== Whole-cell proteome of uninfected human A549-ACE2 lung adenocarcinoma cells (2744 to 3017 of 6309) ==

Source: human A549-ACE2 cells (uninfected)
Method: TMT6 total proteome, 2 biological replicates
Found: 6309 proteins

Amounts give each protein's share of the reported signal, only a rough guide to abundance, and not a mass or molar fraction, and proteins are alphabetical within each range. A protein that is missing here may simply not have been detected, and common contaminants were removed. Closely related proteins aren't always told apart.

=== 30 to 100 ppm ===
{"gene": "A0A3B3ISV5", "accession": "A0A3B3ISV5", "name": "Leucine-rich repeat-containing protein 57"}
{"gene": "AAMP", "accession": "C9JEH3", "name": "Angio-associated migratory cell protein"}
{"gene": "ABHD12", "accession": "Q8N2K0", "name": "Lysophosphatidylserine lipase ABHD12"}
{"gene": "ACAA1", "accession": "P09110", "name": "3-ketoacyl-CoA thiolase, peroxisomal"}
{"gene": "ACSS1", "accession": "Q9NUB1", "name": "Acetyl-coenzyme A synthetase 2-like, mitochondrial"}
{"gene": "ACTR10", "accession": "Q9NZ32", "name": "Actin-related protein 10"}
{"gene": "ADAM17", "accession": "P78536", "name": "Disintegrin and metalloproteinase domain-containing protein 17"}
{"gene": "ADCY9", "accession": "O60503", "name": "Adenylate cyclase type 9"}
{"gene": "ADGRE5", "accession": "P48960", "name": "Adhesion G protein-coupled receptor E5"}
{"gene": "ANAPC4", "accession": "Q9UJX5", "name": "Anaphase-promoting complex subunit 4"}
{"gene": "ANO10", "accession": "Q9NW15", "name": "Anoctamin-10"}
{"gene": "AP3M1", "accession": "Q9Y2T2", "name": "AP-3 complex subunit mu-1"}
{"gene": "APPL1", "accession": "Q9UKG1", "name": "DCC-interacting protein 13-alpha"}
{"gene": "ARFGAP3", "accession": "H0Y6A0", "name": "ADP-ribosylation factor GTPase-activating protein 3"}
{"gene": "ARHGAP17", "accession": "Q68EM7", "name": "Rho GTPase-activating protein 17"}
{"gene": "ARHGAP21", "accession": "Q5T5U3", "name": "Rho GTPase-activating protein 21"}
{"gene": "ARIH2", "accession": "O95376", "name": "E3 ubiquitin-protein ligase ARIH2"}
{"gene": "ARRB1", "accession": "P49407", "name": "Beta-arrestin-1"}
{"gene": "ASL", "accession": "P04424", "name": "Argininosuccinate lyase"}
{"gene": "ATG16L1", "accession": "E7EVC7", "name": "Autophagy-related protein 16-1"}
{"gene": "ATP5F1E", "accession": "P56381", "name": "ATP synthase F(1) complex subunit epsilon, mitochondrial"}
{"gene": "ATP6AP1", "accession": "Q15904", "name": "V-type proton ATPase subunit S1"}
{"gene": "ATRN", "accession": "O75882", "name": "Attractin"}
{"gene": "BCL9L", "accession": "A0A087WZX0", "name": "B-cell CLL/lymphoma 9-like protein"}
{"gene": "BECN1", "accession": "Q14457", "name": "Beclin-1"}
{"gene": "BLM", "accession": "A0A3B3IT82", "name": "DNA helicase"}
{"gene": "BRAP", "accession": "J3KNN7", "name": "BRCA1-associated protein"}
{"gene": "BRI3BP", "accession": "A0A5F9ZHY7", "name": "BRI3-binding protein"}
{"gene": "C15orf38-AP3S2", "accession": "A0A0A6YYH1", "name": "Arpin"}
{"gene": "C19orf47", "accession": "Q8N9M1", "name": "Uncharacterized protein C19orf47"}
{"gene": "CA2", "accession": "P00918", "name": "Carbonic anhydrase 2"}
{"gene": "CACTIN", "accession": "Q8WUQ7", "name": "Splicing factor Cactin"}
{"gene": "CALCOCO2", "accession": "Q13137", "name": "Calcium-binding and coiled-coil domain-containing protein 2"}
{"gene": "CAMSAP1", "accession": "Q5T5Y3", "name": "Calmodulin-regulated spectrin-associated protein 1"}
{"gene": "CANT1", "accession": "Q8WVQ1", "name": "Soluble calcium-activated nucleotidase 1"}
{"gene": "CAPZA1", "accession": "P52907", "name": "F-actin-capping protein subunit alpha-1"}
{"gene": "CCNB1", "accession": "E9PC90", "name": "G2/mitotic-specific cyclin-B1"}
{"gene": "CDC42BPA", "accession": "A0A0A0MRJ0", "name": "Non-specific serine/threonine protein kinase"}
{"gene": "CDIPT", "accession": "O14735", "name": "CDP-diacylglycerol--inositol 3-phosphatidyltransferase"}
{"gene": "CDKAL1", "accession": "Q5VV42", "name": "Threonylcarbamoyladenosine tRNA methylthiotransferase"}
{"gene": "CDS2", "accession": "O95674", "name": "Phosphatidate cytidylyltransferase 2"}
{"gene": "CERS2", "accession": "Q96G23", "name": "Ceramide synthase 2"}
{"gene": "CGGBP1", "accession": "Q9UFW8", "name": "CGG triplet repeat-binding protein 1"}
{"gene": "CLASRP", "accession": "Q8N2M8", "name": "CLK4-associating serine/arginine rich protein"}
{"gene": "COA3", "accession": "Q9Y2R0", "name": "Cytochrome c oxidase assembly factor 3 homolog, mitochondrial"}
{"gene": "COG5", "accession": "Q9UP83", "name": "Conserved oligomeric Golgi complex subunit 5"}
{"gene": "CREB1", "accession": "P16220", "name": "Cyclic AMP-responsive element-binding protein 1"}
{"gene": "CRYBG3", "accession": "Q68DQ2", "name": "Very large A-kinase anchor protein"}
{"gene": "CRYZL1", "accession": "O95825", "name": "Quinone oxidoreductase-like protein 1"}
{"gene": "CTCF", "accession": "A0A2R8Y595", "name": "Transcriptional repressor CTCF"}
{"gene": "CTDP1", "accession": "Q9Y5B0", "name": "RNA polymerase II subunit A C-terminal domain phosphatase"}
{"gene": "CTSB", "accession": "A0A7I2V440", "name": "Cathepsin B"}
{"gene": "DAD1", "accession": "F5GXX5", "name": "Dolichyl-diphosphooligosaccharide--protein glycosyltransferase subunit DAD1"}
{"gene": "DBR1", "accession": "Q9UK59", "name": "Lariat debranching enzyme"}
{"gene": "DCK", "accession": "D6RFG8", "name": "Deoxycytidine kinase"}
{"gene": "DERA", "accession": "Q9Y315", "name": "Deoxyribose-phosphate aldolase"}
{"gene": "DHX33", "accession": "Q9H6R0", "name": "ATP-dependent RNA helicase DHX33"}
{"gene": "DIABLO", "accession": "Q9NR28", "name": "Diablo IAP-binding mitochondrial protein"}
{"gene": "DNAH17", "accession": "Q9UFH2", "name": "Dynein axonemal heavy chain 17"}
{"gene": "DNAJC10", "accession": "Q8IXB1", "name": "DnaJ homolog subfamily C member 10"}
{"gene": "DNMBP", "accession": "Q6XZF7", "name": "Dynamin-binding protein"}
{"gene": "DNPH1", "accession": "O43598", "name": "5-hydroxymethyl-dUMP N-hydrolase"}
{"gene": "ECI1", "accession": "P42126", "name": "Enoyl-CoA delta isomerase 1, mitochondrial"}
{"gene": "EIF2B2", "accession": "P49770", "name": "Translation initiation factor eIF2B subunit beta"}
{"gene": "EIF2D", "accession": "P41214", "name": "Eukaryotic translation initiation factor 2D"}
{"gene": "EMC3", "accession": "Q9P0I2", "name": "ER membrane protein complex subunit 3"}
{"gene": "EMC4", "accession": "Q5J8M3", "name": "ER membrane protein complex subunit 4"}
{"gene": "EPHB2", "accession": "B1AKC9", "name": "Receptor protein-tyrosine kinase"}
{"gene": "ERCC3", "accession": "A0A2R8Y6W8", "name": "DNA excision repair protein ERCC-3"}
{"gene": "ERCC5", "accession": "P28715", "name": "DNA excision repair protein ERCC-5"}
{"gene": "ETHE1", "accession": "O95571", "name": "Persulfide dioxygenase ETHE1, mitochondrial"}
{"gene": "EWSR1", "accession": "B0QYK0", "name": "RNA-binding protein EWS"}
{"gene": "EXD2", "accession": "Q9NVH0", "name": "Exonuclease 3'-5' domain-containing protein 2"}
{"gene": "FAU", "accession": "P62861", "name": "Ubiquitin-like FUBI-ribosomal protein eS30 fusion protein"}
{"gene": "FBXO22", "accession": "Q8NEZ5", "name": "F-box only protein 22"}
{"gene": "FGD6", "accession": "F8VY01", "name": "FYVE, RhoGEF and PH domain-containing protein 6"}
{"gene": "FNDC3B", "accession": "Q53EP0", "name": "Fibronectin type III domain-containing protein 3B"}
{"gene": "FRYL", "accession": "O94915", "name": "Protein furry homolog-like"}
{"gene": "FTL", "accession": "P02792", "name": "Ferritin light chain"}
{"gene": "GAA", "accession": "P10253", "name": "Lysosomal alpha-glucosidase"}
{"gene": "GABPA", "accession": "Q06546", "name": "GA-binding protein alpha chain"}
{"gene": "GALM", "accession": "Q96C23", "name": "Galactose mutarotase"}
{"gene": "GATAD2B", "accession": "A0A0U1RRM1", "name": "Transcriptional repressor p66-beta"}
{"gene": "GFPT2", "accession": "O94808", "name": "Glutamine--fructose-6-phosphate aminotransferase [isomerizing] 2"}
{"gene": "GINS1", "accession": "Q14691", "name": "DNA replication complex GINS protein PSF1"}
{"gene": "GIT2", "accession": "Q14161", "name": "ARF GTPase-activating protein GIT2"}
{"gene": "GMPR2", "accession": "A0A087WWM4", "name": "GMP reductase"}
{"gene": "GNG12", "accession": "Q9UBI6", "name": "Guanine nucleotide-binding protein G(I)/G(S)/G(O) subunit gamma-12"}
{"gene": "GNL1", "accession": "P36915", "name": "Guanine nucleotide-binding protein-like 1"}
{"gene": "GRAMD1B", "accession": "A0A2R8Y5X2", "name": "Protein Aster-B"}
{"gene": "GTF2B", "accession": "Q00403", "name": "Transcription initiation factor IIB"}
{"gene": "GYG1", "accession": "P46976", "name": "Glycogenin-1"}
{"gene": "H3BMM5", "accession": "H3BMM5", "name": "Vacuolar protein sorting-associated protein 33A"}
{"gene": "HACD2", "accession": "Q6Y1H2", "name": "Very-long-chain (3R)-3-hydroxyacyl-CoA dehydratase 2"}
{"gene": "HAVCR1", "accession": "Q96D42", "name": "Hepatitis A virus cellular receptor 1"}
{"gene": "HECTD3", "accession": "Q5T447", "name": "E3 ubiquitin-protein ligase HECTD3"}
{"gene": "HINT1", "accession": "P49773", "name": "Adenosine 5'-monophosphoramidase HINT1"}
{"gene": "HMGN1", "accession": "A6NL93", "name": "Non-histone chromosomal protein HMG-14"}
{"gene": "HPRT1", "accession": "P00492", "name": "Hypoxanthine-guanine phosphoribosyltransferase"}
{"gene": "HPS3", "accession": "Q969F9", "name": "BLOC-2 complex member HPS3"}
{"gene": "HS1BP3", "accession": "Q53T59", "name": "HCLS1-binding protein 3"}
{"gene": "HSPA12A", "accession": "O43301", "name": "Heat shock 70 kDa protein 12A"}
{"gene": "HTT", "accession": "P42858", "name": "Huntingtin"}
{"gene": "IDI1", "accession": "Q13907", "name": "Isopentenyl-diphosphate Delta-isomerase 1"}
{"gene": "IGSF3", "accession": "O75054", "name": "Immunoglobulin superfamily member 3"}
{"gene": "IKBKG", "accession": "A0A087X1B1", "name": "NF-kappa-B essential modulator"}
{"gene": "IL18", "accession": "Q14116", "name": "Interleukin-18"}
{"gene": "ILKAP", "accession": "Q9H0C8", "name": "Integrin-linked kinase-associated serine/threonine phosphatase 2C"}
{"gene": "ILVBL", "accession": "A1L0T0", "name": "2-hydroxyacyl-CoA lyase 2"}
{"gene": "INCENP", "accession": "Q9NQS7", "name": "Inner centromere protein"}
{"gene": "KCTD15", "accession": "Q96SI1", "name": "BTB/POZ domain-containing protein KCTD15"}
{"gene": "KIAA0319L", "accession": "E7EN73", "name": "Dyslexia-associated protein KIAA0319-like protein"}
{"gene": "KIF14", "accession": "Q15058", "name": "Kinesin-like protein KIF14"}
{"gene": "KIF1B", "accession": "A0A087WWA3", "name": "Kinesin-like protein KIF1B"}
{"gene": "KIF1C", "accession": "O43896", "name": "Kinesin-like protein KIF1C"}
{"gene": "KIN", "accession": "O60870", "name": "DNA/RNA-binding protein KIN17"}
{"gene": "KTI12", "accession": "Q96EK9", "name": "Protein KTI12 homolog"}
{"gene": "L2HGDH", "accession": "Q9H9P8", "name": "L-2-hydroxyglutarate dehydrogenase, mitochondrial"}
{"gene": "LDAH", "accession": "B5MDU6", "name": "Lipid droplet-associated hydrolase"}
{"gene": "LPP", "accession": "Q93052", "name": "Lipoma-preferred partner"}
{"gene": "LRRFIP2", "accession": "Q9Y608", "name": "Leucine-rich repeat flightless-interacting protein 2"}
{"gene": "LSM12", "accession": "Q3MHD2", "name": "Protein LSM12"}
{"gene": "LSS", "accession": "P48449", "name": "Lanosterol synthase"}
{"gene": "MAP1S", "accession": "Q66K74", "name": "Microtubule-associated protein 1S"}
{"gene": "MAP4K4", "accession": "O95819", "name": "Mitogen-activated protein kinase kinase kinase kinase 4"}
{"gene": "MCTS1", "accession": "Q9ULC4", "name": "Malignant T-cell-amplified sequence 1"}
{"gene": "MED23", "accession": "Q5JWT2", "name": "Mediator complex subunit 23"}
{"gene": "MFAP1", "accession": "P55081", "name": "Microfibrillar-associated protein 1"}
{"gene": "MFF", "accession": "Q9GZY8", "name": "Mitochondrial fission factor"}
{"gene": "MFN1", "accession": "Q8IWA4", "name": "Mitofusin-1"}
{"gene": "MFN2", "accession": "A0A6Q8PFJ4", "name": "Mitofusin-2"}
{"gene": "MICALL1", "accession": "Q8N3F8", "name": "MICAL-like protein 1"}
{"gene": "MKRN2", "accession": "A0A7I2V5D2", "name": "Probable E3 ubiquitin-protein ligase makorin-2"}
{"gene": "MMAB", "accession": "Q96EY8", "name": "Corrinoid adenosyltransferase MMAB"}
{"gene": "MRC2", "accession": "Q9UBG0", "name": "C-type mannose receptor 2"}
{"gene": "MRPL23", "accession": "A6NJD9", "name": "39S ribosomal protein L23, mitochondrial"}
{"gene": "MRPL4", "accession": "K7ES61", "name": "39S ribosomal protein L4, mitochondrial"}
{"gene": "MRPL47", "accession": "Q9HD33", "name": "Large ribosomal subunit protein uL29m"}
{"gene": "MRPL48", "accession": "F5H702", "name": "39S ribosomal protein L48, mitochondrial"}
{"gene": "MRPS11", "accession": "P82912", "name": "Small ribosomal subunit protein uS11m"}
{"gene": "MRPS12", "accession": "O15235", "name": "Small ribosomal subunit protein uS12m"}
{"gene": "MRPS16", "accession": "Q9Y3D3", "name": "Small ribosomal subunit protein bS16m"}
{"gene": "MT-CYB", "accession": "P00156", "name": "Cytochrome b"}
{"gene": "MYCBP2", "accession": "A0A499FJI4", "name": "RCR-type E3 ubiquitin transferase"}
{"gene": "MYL6", "accession": "J3KND3", "name": "Myosin light polypeptide 6"}
{"gene": "MYO10", "accession": "A0A0A0MQX1", "name": "Unconventional myosin-X"}
{"gene": "MYO6", "accession": "A0A1Y0BRN3", "name": "Unconventional myosin-6"}
{"gene": "NAA16", "accession": "Q6N069", "name": "N-alpha-acetyltransferase 16, NatA auxiliary subunit"}
{"gene": "NAA35", "accession": "Q5VZE5", "name": "N-alpha-acetyltransferase 35, NatC auxiliary subunit"}
{"gene": "NDC80", "accession": "O14777", "name": "Kinetochore protein NDC80 homolog"}
{"gene": "NDUFA5", "accession": "A0A087X1G1", "name": "Complex I subunit B13"}
{"gene": "NDUFA6", "accession": "A0A2Y9D025", "name": "Complex I-B14"}
{"gene": "NDUFB3", "accession": "C9JKQ2", "name": "Complex I-B12"}
{"gene": "NDUFC2", "accession": "O95298", "name": "NADH dehydrogenase [ubiquinone] 1 subunit C2"}
{"gene": "NIP7", "accession": "Q9Y221", "name": "60S ribosome subunit biogenesis protein NIP7 homolog"}
{"gene": "NIT1", "accession": "Q86X76", "name": "Deaminated glutathione amidase"}
{"gene": "NLE1", "accession": "Q9NVX2", "name": "Notchless protein homolog 1"}
{"gene": "NME4", "accession": "F2Z2X0", "name": "Nucleoside diphosphate kinase"}
{"gene": "NOC4L", "accession": "Q9BVI4", "name": "Nucleolar complex protein 4 homolog"}
{"gene": "NSUN4", "accession": "Q96CB9", "name": "5-cytosine rRNA methyltransferase NSUN4"}
{"gene": "NT5E", "accession": "P21589", "name": "5'-nucleotidase"}
{"gene": "NUDCD3", "accession": "Q8IVD9", "name": "NudC domain-containing protein 3"}
{"gene": "NUP58", "accession": "H7BYF2", "name": "Nucleoporin p58/p45"}
{"gene": "ORC4", "accession": "O43929", "name": "Origin recognition complex subunit 4"}
{"gene": "OSBPL8", "accession": "Q9BZF1", "name": "Oxysterol-binding protein-related protein 8"}
{"gene": "PAM16", "accession": "A0A0A6YYL4", "name": "Coronin"}
{"gene": "PATL1", "accession": "Q86TB9", "name": "Protein PAT1 homolog 1"}
{"gene": "PCID2", "accession": "Q5JVF3", "name": "PCI domain-containing protein 2"}
{"gene": "PEDS1-UBE2V1", "accession": "I3L0A0", "name": "HCG2044781"}
{"gene": "PEG10", "accession": "A0A087WX23", "name": "Retrotransposon-derived protein PEG10"}
{"gene": "PGRMC1", "accession": "O00264", "name": "Membrane-associated progesterone receptor component 1"}
{"gene": "PHF6", "accession": "Q8IWS0", "name": "PHD finger protein 6"}
{"gene": "PHKA2", "accession": "P46019", "name": "Phosphorylase b kinase regulatory subunit alpha, liver isoform"}
{"gene": "PHYH", "accession": "B1ALH6", "name": "Phytanoyl-CoA dioxygenase, peroxisomal"}
{"gene": "PIBF1", "accession": "A0A087WUI6", "name": "Progesterone-induced-blocking factor 1"}
{"gene": "PIGK", "accession": "Q92643", "name": "GPI-anchor transamidase"}
{"gene": "PIK3C3", "accession": "A8MYT4", "name": "Phosphatidylinositol 3-kinase catalytic subunit type 3"}
{"gene": "PLEKHA5", "accession": "Q9HAU0", "name": "Pleckstrin homology domain-containing family A member 5"}
{"gene": "PLGRKT", "accession": "Q9HBL7", "name": "Plasminogen receptor (KT)"}
{"gene": "POFUT1", "accession": "Q9H488", "name": "GDP-fucose protein O-fucosyltransferase 1"}
{"gene": "POLG", "accession": "P54098", "name": "DNA polymerase subunit gamma-1"}
{"gene": "PPIL4", "accession": "Q8WUA2", "name": "Peptidyl-prolyl cis-trans isomerase-like 4"}
{"gene": "PPL", "accession": "K7EKI8", "name": "Periplakin"}
{"gene": "PPP1R7", "accession": "Q15435", "name": "Protein phosphatase 1 regulatory subunit 7"}
{"gene": "PPP2R1B", "accession": "P30154", "name": "Serine/threonine-protein phosphatase 2A 65 kDa regulatory subunit A beta isoform"}
{"gene": "PPP2R5D", "accession": "E9PFR3", "name": "Serine/threonine-protein phosphatase 2A 56 kDa regulatory subunit"}
{"gene": "PPP2R5E", "accession": "Q16537", "name": "Serine/threonine-protein phosphatase 2A 56 kDa regulatory subunit epsilon isoform"}
{"gene": "PPP4C", "accession": "P60510", "name": "Serine/threonine-protein phosphatase 4 catalytic subunit"}
{"gene": "PRDX5", "accession": "P30044", "name": "Peroxiredoxin-5, mitochondrial"}
{"gene": "PREB", "accession": "B5MC98", "name": "Prolactin regulatory element-binding protein"}
{"gene": "PRKAA1", "accession": "Q13131", "name": "5'-AMP-activated protein kinase catalytic subunit alpha-1"}
{"gene": "PSMD7", "accession": "P51665", "name": "26S proteasome non-ATPase regulatory subunit 7"}
{"gene": "PSMF1", "accession": "Q5QPM7", "name": "Proteasome inhibitor PI31 subunit"}
{"gene": "PTER", "accession": "Q96BW5", "name": "N-acetyltaurine hydrolase"}
{"gene": "PTPRM", "accession": "E7EPS8", "name": "Protein-tyrosine-phosphatase"}
{"gene": "PYM1", "accession": "Q9BRP8", "name": "Partner of Y14 and mago"}
{"gene": "RAB11B", "accession": "Q15907", "name": "Ras-related protein Rab-11B"}
{"gene": "RAB11FIP5", "accession": "A0A1B0GTL5", "name": "Rab11 family-interacting protein 5"}
{"gene": "RAB21", "accession": "Q9UL25", "name": "Ras-related protein Rab-21"}
{"gene": "RAI1", "accession": "A0A1W2PQJ7", "name": "Retinoic acid-induced protein 1"}
{"gene": "RALB", "accession": "P11234", "name": "Ras-related protein Ral-B"}
{"gene": "RALGAPB", "accession": "Q86X10", "name": "Ral GTPase-activating protein subunit beta"}
{"gene": "RANBP3", "accession": "B7Z7F3", "name": "Ran-binding protein 3"}
{"gene": "RASA1", "accession": "E9PGC0", "name": "Ras GTPase-activating protein 1"}
{"gene": "RBM33", "accession": "H0Y3K4", "name": "RNA-binding protein 33"}
{"gene": "RETREG3", "accession": "Q86VR2", "name": "Reticulophagy regulator 3"}
{"gene": "RFT1", "accession": "B5MDE0", "name": "Protein RFT1 homolog"}
{"gene": "RIOK2", "accession": "Q9BVS4", "name": "Serine/threonine-protein kinase RIO2"}
{"gene": "RIOX2", "accession": "Q8IUF8", "name": "Ribosomal oxygenase 2"}
{"gene": "RNF14", "accession": "Q9UBS8", "name": "E3 ubiquitin-protein ligase RNF14"}
{"gene": "RPS17", "accession": "A0A075B716", "name": "40S ribosomal protein S17"}
{"gene": "RPS19BP1", "accession": "Q86WX3", "name": "Active regulator of SIRT1"}
{"gene": "RPS6KA4", "accession": "E9PJN1", "name": "Ribosomal protein S6 kinase"}
{"gene": "RSRC2", "accession": "Q7L4I2", "name": "Arginine/serine-rich coiled-coil protein 2"}
{"gene": "RTF2", "accession": "A0A0A0MQR2", "name": "Replication termination factor 2"}
{"gene": "S100A10", "accession": "P60903", "name": "Protein S100-A10"}
{"gene": "SAP30BP", "accession": "J3QQJ0", "name": "SAP30-binding protein"}
{"gene": "SCAF4", "accession": "O95104", "name": "SR-related and CTD-associated factor 4"}
{"gene": "SCLY", "accession": "A0A0A0MQU4", "name": "Selenocysteine lyase"}
{"gene": "SDE2", "accession": "Q6IQ49", "name": "Splicing regulator SDE2"}
{"gene": "SERPINB8", "accession": "P50452", "name": "Serpin B8"}
{"gene": "SETD2", "accession": "Q9BYW2", "name": "Histone-lysine N-methyltransferase SETD2"}
{"gene": "SFSWAP", "accession": "Q12872", "name": "Splicing factor, suppressor of white-apricot homolog"}
{"gene": "SH3GLB1", "accession": "A0A087WW40", "name": "Endophilin-B1"}
{"gene": "SHC1", "accession": "P29353", "name": "SHC-transforming protein 1"}
{"gene": "SIRT1", "accession": "Q96EB6", "name": "NAD-dependent protein deacetylase sirtuin-1"}
{"gene": "SLC26A2", "accession": "P50443", "name": "Sulfate transporter"}
{"gene": "SLC33A1", "accession": "O00400", "name": "Acetyl-coenzyme A transporter 1"}
{"gene": "SLMAP", "accession": "A0A590UJK3", "name": "Sarcolemmal membrane-associated protein"}
{"gene": "SMARCAD1", "accession": "Q9H4L7", "name": "SWI/SNF-related matrix-associated actin-dependent regulator of chromatin subfamily A containing DEAD/H box 1"}
{"gene": "SMPD4", "accession": "Q9NXE4", "name": "Sphingomyelin phosphodiesterase 4"}
{"gene": "SNX4", "accession": "O95219", "name": "Sorting nexin-4"}
{"gene": "SNX9", "accession": "Q9Y5X1", "name": "Sorting nexin-9"}
{"gene": "SPDL1", "accession": "Q96EA4", "name": "Protein Spindly"}
{"gene": "SPECC1L", "accession": "A0A494C1J1", "name": "Cytospin-A"}
{"gene": "SPG7", "accession": "A0A2R8Y4Y7", "name": "Paraplegin"}
{"gene": "SPINT2", "accession": "K7EM91", "name": "Kunitz-type protease inhibitor 2"}
{"gene": "SPR", "accession": "P35270", "name": "Sepiapterin reductase"}
{"gene": "SPTLC1", "accession": "O15269", "name": "Serine palmitoyltransferase 1"}
{"gene": "SRPK2", "accession": "P78362", "name": "SRSF protein kinase 2"}
{"gene": "STAG1", "accession": "Q8WVM7", "name": "Cohesin subunit SA-1"}
{"gene": "STIM1", "accession": "G0XQ39", "name": "STIM1L"}
{"gene": "STK38", "accession": "Q15208", "name": "Serine/threonine-protein kinase 38"}
{"gene": "STK4", "accession": "Q13043", "name": "Serine/threonine-protein kinase 4"}
{"gene": "STRN4", "accession": "Q9NRL3", "name": "Striatin-4"}
{"gene": "STX18", "accession": "D6RF48", "name": "Syntaxin-18"}
{"gene": "STX4", "accession": "Q12846", "name": "Syntaxin-4"}
{"gene": "SYAP1", "accession": "Q96A49", "name": "Synapse-associated protein 1"}
{"gene": "TASOR", "accession": "Q9UK61", "name": "Protein TASOR"}
{"gene": "TAX1BP3", "accession": "O14907", "name": "Tax1-binding protein 3"}
{"gene": "TBCD", "accession": "J3KR97", "name": "Tubulin-specific chaperone D"}
{"gene": "TENT4B", "accession": "A0A7N4YH79", "name": "Terminal nucleotidyltransferase 4B"}
{"gene": "TFB2M", "accession": "Q9H5Q4", "name": "Dimethyladenosine transferase 2, mitochondrial"}
{"gene": "TJP2", "accession": "A0A1B0GTW1", "name": "Tight junction protein ZO-2"}
{"gene": "TLE3", "accession": "H0YKN8", "name": "Transducin-like enhancer protein 3"}
{"gene": "TMEM109", "accession": "Q9BVC6", "name": "Voltage-gated monoatomic cation channel TMEM109"}
{"gene": "TMEM205", "accession": "K7ELQ9", "name": "Transmembrane protein 205"}
{"gene": "TP53BP2", "accession": "Q13625", "name": "Apoptosis-stimulating of p53 protein 2"}
{"gene": "TP53RK", "accession": "Q96S44", "name": "EKC/KEOPS complex subunit TP53RK"}
{"gene": "TRAPPC12", "accession": "Q8WVT3", "name": "Trafficking protein particle complex subunit 12"}
{"gene": "TSPAN14", "accession": "Q8NG11", "name": "Tetraspanin-14"}
{"gene": "TTI1", "accession": "O43156", "name": "TELO2-interacting protein 1 homolog"}
{"gene": "TUBB", "accession": "P07437", "name": "Tubulin beta chain"}
{"gene": "UBE2S", "accession": "Q16763", "name": "Ubiquitin-conjugating enzyme E2 S"}
{"gene": "UBE2T", "accession": "Q9NPD8", "name": "Ubiquitin-conjugating enzyme E2 T"}
{"gene": "UBE4A", "accession": "Q14139", "name": "Ubiquitin conjugation factor E4 A"}
{"gene": "VTI1A", "accession": "Q96AJ9", "name": "Vesicle transport through interaction with t-SNAREs homolog 1A"}
{"gene": "WDR46", "accession": "O15213", "name": "WD repeat-containing protein 46"}
{"gene": "WDR62", "accession": "O43379", "name": "WD repeat-containing protein 62"}
{"gene": "WFS1", "accession": "O76024", "name": "Wolframin"}
{"gene": "XIAP", "accession": "P98170", "name": "E3 ubiquitin-protein ligase XIAP"}
{"gene": "XPNPEP3", "accession": "Q9NQH7", "name": "Xaa-Pro aminopeptidase 3"}
{"gene": "ZC3H8", "accession": "A0A0C4DGZ1", "name": "Zinc finger CCCH domain-containing protein 8"}
{"gene": "ZFP91", "accession": "Q96JP5", "name": "E3 ubiquitin-protein ligase ZFP91"}